**Plasma metabolites in female mice with experimental autoimmune encephalomyelitis fed a lauric acid-rich diet, vehicle-treated**

Female mice were fed a diet rich in lauric acid (30% fat), a 12-carbon saturated fatty acid, for two weeks before induction of experimental autoimmune encephalomyelitis with MOG35-55 peptide. They then received vehicle by gavage twice daily until day 28. Plasma was drawn by heart puncture under anaesthesia and analysed by hydrophilic-interaction LC-MS.

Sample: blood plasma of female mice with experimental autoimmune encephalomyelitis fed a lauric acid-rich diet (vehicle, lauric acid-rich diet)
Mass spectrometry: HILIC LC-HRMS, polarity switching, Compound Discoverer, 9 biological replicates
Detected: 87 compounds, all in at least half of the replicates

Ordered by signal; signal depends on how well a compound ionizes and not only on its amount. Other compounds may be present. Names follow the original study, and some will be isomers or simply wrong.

Lactic acid
Creatine
Leucine
Proline
Valine
Indoxyl sulfate
Glycerophosphocholine
Isoleucine
Lysine
Histidine
Alanine
Glutamine
Phenylalanine
Creatinine
Taurine
Hydroxyproline
Hydroxyhippuric acid
Allantoin
Threonine
Uric acid
Citrulline
Aminoisobutyric acid
Pantothenic acid
CAR 12:0
Thiamine
CAR 16:0
Hydroxyglutaric acid
1-Methylhistidine
Serine
Glycolic acid
Trimethyllysine
Succinic acid
Dimethylarginine
Arginine
Histamine
Glycine
N-Acetylglutamic acid
Tryptophan
Pyruvic acid
Tyrosine
Urocanic acid
2-Oxoglutaric acid
Ornithine
Deoxycarnitine
Malic acid
4-Hydroxyphenyllactic acid
N-Acetylserine
Nicotinamide N-oxide
Asparagine
N-Acetylaspartic acid
Indolelactic acid
7-Methylguanine
CAR 10:0
Phosphocholine
Ureidopropionic acid
Pseudouridine
N1-Acetylspermidine
3-Hydroxy-3-methylglutaric acid
Cysteine-S-sulfate
Hydroxybutyric acid
Glutamyl-Leucine
CAR 8:0
2-Oxoadipic acid
AMP
Methionine sulfoxide
Thymidine
Glutamyl-glutamine
Uracil
S1P
Aminoadipic acid
Kynurenine
Sphingosine
Uridine
3-Methylhistidine
Glycerophosphate
Anserine
N-Acetyltyrosine
N8-Acetylspermidine
Carnosine
Kynurenic acid
Prolylleucine
Aspartic acid
Hydroxypalmitic acid
Maleamic acid
Ferulic acid
Glycitein
Equol

Lauroylcarnitine (CAR 12:0) ranks unusually high here, which fits fatty-acid oxidation of the dietary lauric acid. Hydroxyproline is also comparatively high. Glycitein, a soy isoflavone, and equol, made by gut bacteria from soy daidzein, both derive from standard chow and sit at the bottom.